**Mus musculus Taf10, Transcription initiation factor TFIID subunit 10**

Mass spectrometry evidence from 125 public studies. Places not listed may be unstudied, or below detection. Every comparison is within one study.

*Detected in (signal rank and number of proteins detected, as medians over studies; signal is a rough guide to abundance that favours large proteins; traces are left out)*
- Hepa 1-6 cells	no. 980 of 4500 (1 study)
- E0771 cells	no. 1500 of 6000 (1 study)
- pluripotent stem cells	no. 1600 of 7000 (1 study)
- preCFU-E bone marrow progenitors	no. 1800 of 4400 (1 study)
- immortalized bone marrow-derived macrophages	no. 1500 of 3200 (2 studies, 1400 to 1700)
- preMegE bone marrow progenitors	no. 1800 of 4200 (1 study)
- pancreatic cancer organoids	no. 2100 of 5100 (1 study)
- mast cells	no. 2400 of 6600 (1 study)
- spinal cord stem cell cultures	no. 2600 of 7700 (1 study)
- liver-recruited macrophages	no. 2000 of 4600 (1 study)
- cytotoxic T cells	no. 2700 of 6800 (3 studies, 2100 to 3000)
- mammary tumor cells	no. 1700 of 2700 (1 study)
- mIMCD-3 cells	no. 2500 of 5100 (2 studies, 2100 to 3000)
- spermatocytes	no. 3000 of 7000 (1 study)
- hematopoietic progenitor cells	no. 2900 of 6600 (1 study)
- microglia	no. 3100 of 6700 (4 studies, 1900 to 4600)
- CD8+ T cells	no. 3100 of 6500 (10 studies, middle half 2500 to 3500)
- femur	no. 3000 of 6200 (1 study)
- bone marrow pro/pre-B cells	no. 2500 of 4200 (1 study)
- Hoxb8 progenitor cells	no. 2700 of 4800 (1 study)
- blood progenitor cells	no. 3500 of 8300 (1 study)
- round spermatids	no. 3100 of 6100 (2 studies, 2500 to 3600)
- spleen	no. 3400 of 7600 (2 studies)
- primary myoblasts	no. 3000 of 6000 (1 study)
- spleen T cells	no. 2300 of 3300 (1 study)
- spinal cord neural stem cells	no. 2900 of 5400 (1 study)
- lung adenocarcinoma cells	no. 3000 of 5500 (1 study)
- glomerulus	no. 3400 of 7400 (2 studies, 3200 to 3600)
- forearm bone	no. 3200 of 6400 (1 study)
- B cells	no. 3200 of 6000 (3 studies, 2200 to 4600)
- marginal zone B cells	no. 2800 of 4900 (1 study)
- splenic marginal zone B cells	no. 2900 of 4900 (1 study)
- lung fibroblasts	no. 3500 of 7100 (1 study)
- BV-2 cells	no. 3300 of 6200 (3 studies, 2400 to 4000)
- hepatocytes	no. 3700 of 7700 (2 studies, 2900 to 4600)
- somites	no. 3700 of 7500 (1 study)
- spleen B cells	no. 3100 of 5300 (1 study)
- activated splenocytes	no. 3100 of 5000 (1 study)
- retinal progenitor cells	no. 3000 of 4700 (1 study)
- posterior presomitic mesoderm	no. 3700 of 7400 (1 study)
- embryonic stem cells	no. 3200 of 5300 (17 studies, middle half 2500 to 3500)
- pelvis	no. 3400 of 6100 (1 study)
- spermatogonia	no. 3400 of 5900 (2 studies, 3100 to 3700)
- fibroblasts	no. 3100 of 4800 (1 study)
- T cells	no. 3700 of 6800 (2 studies, 3200 to 4300)
- lung tumor	no. 3400 of 5500 (1 study)
- pancreatic cancer cells	no. 3800 of 7100 (1 study)
- colon epithelial cells	no. 3100 of 4700 (1 study)
- splenic red pulp macrophages	no. 3700 of 6400 (1 study)
- cortical neurons	no. 3800 of 7000 (2 studies, 1900 to 5800)
- neocortex	no. 3300 of 5100 (1 study)
- anterior presomitic mesoderm	no. 4000 of 7500 (1 study)
- head	no. 3500 of 5800 (1 study)
- brain endothelial cells	no. 3400 of 5500 (1 study)
- Ba/F3 cells	no. 3400 of 5300 (2 studies, 3300 to 3400)
- astrocytes	no. 3800 of 6800 (2 studies, 3100 to 4500)
- embryo	no. 3500 of 5700 (1 study)
- CD4+ T cells	no. 3900 of 7100 (7 studies, 1600 to 5100)
- embryonic fibroblasts	no. 4100 of 7300 (4 studies, 3400 to 5100)
- heart	no. 3400 of 4900 (1 study)
- MutuDC cells	no. 3900 of 6400 (1 study)
- gastruloids	no. 3500 of 5000 (1 study)
- cardiac outflow tract	no. 3900 of 6200 (1 study)
- embryonic cerebral cortex	no. 3700 of 5300 (1 study)
- γδT17 cells	no. 4000 of 6100 (1 study)
- NIH-3T3 cells	no. 4200 of 6800 (3 studies, 3500 to 4700)
- liver	no. 4200 of 6500 (4 studies, 3000 to 4700)
- intestinal epithelial cells	no. 4600 of 7300 (1 study)
- IMG microglial cells	no. 4900 of 8100 (1 study)
- ovary	no. 4800 of 7900 (1 study)
- MIN6 cells	no. 5200 of 8300 (1 study)
- pancreas	no. 5300 of 7900 (1 study)
- intestine	no. 5300 of 7800 (2 studies, 5200 to 5300)
- testis	no. 5600 of 8600 (3 studies, 2500 to 5900)

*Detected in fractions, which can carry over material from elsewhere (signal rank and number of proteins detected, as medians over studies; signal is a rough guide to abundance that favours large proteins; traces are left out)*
- stem cells, chromatin	no. 1000 of 4300 (1 study)
- embryonic stem cells, nucleus	no. 1500 of 6700 (1 study)

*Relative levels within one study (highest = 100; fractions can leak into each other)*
- fractions of neural stem cells: nucleus 100, whole 43, cytosol 38

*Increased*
- activated vs naive, in primary B cells from mouse lymph nodes: 1.9× (n=3)
- wild-type Citrobacter rodentium infection vs uninfected, in intestinal epithelial cells isolated from the colon of mice: 1.4× (n=2)
- cold (5 °C) vs thermoneutral (30 °C), 3 weeks, in liver of male C57BL/6J mice: 1.7× (n=8)

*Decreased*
- PD0325901 only (CHIR99021 withdrawn) for 3 days vs 2iL, in mouse E14Tg2a embryonic stem cells: 2× (n=3)
- postnatal day 5 vs day 2, in oocytes isolated from mouse ovaries: 1.9× (n=6)
- beta-cell Vps41 knockout vs floxed control, in pancreatic islets of female mice: 2.1× (n=3)
- 24 h 2D culture of primary hepatocytes vs whole liver, in primary hepatocytes isolated from liver of adult male C57BL/6NTac mice and 2D-cultured vs liver of adult male C57BL/6NTac mice: 2.5× (n=8)
- fluvastatin pre-treatment vs none, both LPS + IL-4 in normal medium, in splenic B cells from adult C57BL/6J mice: 4.6× (n=4)

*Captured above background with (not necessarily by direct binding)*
- MECP2 BioID pull-down vs luciferase BioID control, in BioID streptavidin pull-downs from cultured mouse cortical neurons: 2.7× (n=3)
- BRD2 (anti-mAID) pull-down vs IgG control, in anti-mAID pull-downs from nuclear extracts of mouse embryonic stem cells with endogenous BRD2-mAID-V5: quantified only in BRD2 pull-down (n=3)
- TRIB3-tGFP pull-down vs tGFP alone, in TurboGFP-Trap pull-downs from mouse IBA brown pre-adipocyte cells with doxycycline-inducible tGFP constructs: quantified only in TRIB3-tGFP (n=3)

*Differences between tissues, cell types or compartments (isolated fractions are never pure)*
- nucleus vs whole cell input, in mouse neural stem cells: 2.3× higher (n=4)
- nucleus vs cytosol, in mouse neural stem cells: 2.5× higher (n=4)

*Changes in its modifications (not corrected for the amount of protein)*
- S44 phosphorylation (Q8K0H5): Ybx1 shRNA knockdown vs non-targeting shRNA, in mouse Ba/F3 pro-B cells expressing JAK2 V617F: 1.8× lower (n=4)